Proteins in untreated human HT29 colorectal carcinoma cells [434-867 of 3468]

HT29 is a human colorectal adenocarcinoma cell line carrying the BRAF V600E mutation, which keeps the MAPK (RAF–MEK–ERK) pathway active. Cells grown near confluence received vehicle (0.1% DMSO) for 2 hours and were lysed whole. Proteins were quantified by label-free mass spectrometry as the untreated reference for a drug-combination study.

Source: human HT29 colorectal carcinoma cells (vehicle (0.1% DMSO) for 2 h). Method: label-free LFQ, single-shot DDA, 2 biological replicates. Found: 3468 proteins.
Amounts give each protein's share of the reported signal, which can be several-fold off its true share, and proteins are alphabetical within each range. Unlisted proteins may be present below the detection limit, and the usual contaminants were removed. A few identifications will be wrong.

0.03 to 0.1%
AARS1; ACACA; ACAT1; ADH5; AIMP1; ANXA11; ANXA3; AP2B1; APEX1; APRT; ARCN1; ARPC1B; ARPC2; ATP2A2; ATPAF1; BCAP31; BOLA2; BTF3; BUB3; C1QBP; CBR1; CD44; CD59; CDV3.
CHD4; CLUH; CNDP2; COPB2; COPG1; CORO1B; CSDE1; CYRIB; DDX17; DDX39B; DDX46; DDX6; DHX15; DNAJA1; ECH1; ECHS1; EIF1AX; EIF3E; EIF3F; EIF3M; EIF4G2; EML4; EPB41L2; ETF1.
GCN1; GLRX3; GRPEL1; H1-5; HADHA; HMGA1; HNRNPDL; HPRT1; HSD17B10; HSD17B4; HYOU1; IDH1; ILF2; ITGA6; ITGB1; JPT1; KHDRBS1; KIF5B; LARS1; LASP1; LMNB2; LRRFIP1; LTA4H; LUC7L2.
MACROH2A1; MAP2K1; MAP4; METAP2; MTPN; MYH14; MYO6; NAA15; NOLC1; NOP58; NSUN2; OTUB1; PABPC4; PAFAH1B3; PAK2; PDCD6IP; PDLIM5; PNP; PPM1G; PPP2CA; PRDX2; PRDX5; PSAP; PSMA3.
PSMA4; PSMB1; PSMC4; PSMC5; PSMC6; PSMD12; PSMD13; PSMD4; PSMD6; PUF60; PYCR1; QARS1; RAC1; RAD23B; RANBP2; RBM14; RPL19; RPL23; RPL24; RPL28; RPL29; RPL34; RPL35A; RPL37A.
RPN1; RPS24; RPS28; RPS5; RPS7; RRM1; SAE1; SEPTIN2; SEPTIN7; SF1; SF3A1; SFN; SLC25A3; SLIRP; SMC1A; SNRPB/SNRPN; SNRPD1; SNRPD3; SNRPF; SNU13; SRRM2; SRRT; SRSF2; SRSF7.
SSRP1; ST13/ST13P4/ST13P5; SUB1; TATDN1; THRAP3; TMPO; TMSB4X; TPD52L2; TPR; TUBB2A; TUBB8; TXNL1; TXNRD1; UBAP2L; UBE2N/UBE2NL; UBE2V2; UQCRC2; VASP; VCL; VDAC1; YWHAG; YWHAH.

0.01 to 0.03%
ABHD10; ACADVL; ACIN1; ACTR1A; ADSS2; AGPS; AGRN; AHSA1; AIFM1; AIP; AK2; ALDH2; ALDH9A1; ANXA10.
ANXA7; APEH; API5; ARHGEF1; ARPC5; ASNS; ATAD2; ATAD3A; ATP1B1; ATP5F1C; ATP5PB; ATP5PD; ATP5PO; ATP6V1A.
ATXN2L; BAG6; BANF1; BCAM; BCLAF1; BLVRB; BRIX1; BSG; BZW2; CALU; CAPG; CAPN1; CAPNS1; CAPZA2.
CAT; CCAR2; CDC37; CDC42; CDH1; CDK1; CHCHD3; CHMP4B; CHORDC1; CIAPIN1; CKAP5; CNBP; CNN2; CORO1C.
COTL1; COX4I1; COX5A; CPNE1; CRYZ; CSNK2A1/CSNK2A3; CSRP1; CTPS1; CTSC; CTSD; DAZAP1; DBN1; DCTPP1; DDT/DDTL.
DDX18; DDX19A; DDX42; DEK; DIAPH1; DKC1; DLD; DPP3; DPYSL2; DTYMK; DYNLL2; EHD1; EHD4; EIF2S2.
EIF3D; EIF3H; EIF3K; EIF4B; EIF4E; EIF5; ELOC; EPS8L2; ESD; ETHE1; FAM120A; FAM91A1; FARSB; FAU.
FDPS; FH; FKBP3; FUBP3; FUS; GGCT; GMDS; GNB1; GNB2; GRB2; GRN; GSS; GSTO1; GTF2I.
HADHB; HARS1; HAT1; HCFC1; HDAC2; HMGB3; HMGCS1; HNRNPH2; HNRNPH3; HSP90AB2P; HUWE1; IARS2; ISG15; JPT2.
LAD1; LGALS3; LIG1; LMAN1; LMO7; LRRC59; MARCKS; MARCKSL1; METAP1; MISP; MRPL12; MTA2; MTCH2; MYBBP1A.
MYL1/MYL3; NAA10; NAA50; NAMPT; NANS; NAP1L4; NAPA; NAT10; NDUFAB1; NIBAN2; NOP2; NOP56; NSFL1C; NUDT21.
NUDT5; NUP93; NUTF2; PAFAH1B1; PAFAH1B2; PCNP; PDLIM1; PFAS; PFDN2; PFKM; PFN2; PGAM5; PHGDH; PKP3.
PLIN3; PLS3; PNPT1; PPIF; PPP5C; PRPS2; PSMB2; PSMB5; PSMC1; PSMC3; PSMD3; PSMD7; PSME1; PSME3.
PSPC1; RAB14; RAE1; RANGAP1; RAP1B/RAP1BL; RBM25; RBM39; RBM4; RNPEP; RPA1; RPL31; RPL36AL/RPL36A; RPL38; RPL39P5/RPL39.
RPS10/RPS10P5; RPS15; RPS23; RRBP1; RTN4; S100A4; SAFB2; SARNP; SCP2; SDCBP; SDHA; SEPTIN11; SERPINB5; SERPINH1.
SF3A3; SFXN1; SKP1; SLC2A1; SMC3; SMS; SNRNP40; SNRNP70; SNRPA1; SRI; SRSF9; SSBP1; STAT1; STAU1.
STMN1; SUGT1; SUMO2/SUMO4; TAF15; TBL1XR1; TCEA1; TFG; TJP1; TK1; TMOD3; TNKS1BP1; TNPO1; TOMM34; TOMM40.
TOMM70; TOP1; TOP2A; TRA2B; TRIM25; TRMT112; TUBA4A; U2AF1; U2AF2; U2SURP; UBE2D3/UBE2D2; UBE2I; UBE2K; UBE2L3/UBE2L5.
UBE2M; UBR4; UCHL3; UGP2; UPF1; USO1; USP5; USP7; VPS35; WARS1; WDR43; XPNPEP1; XRN2; YBX3.
ZNF207; ZYX.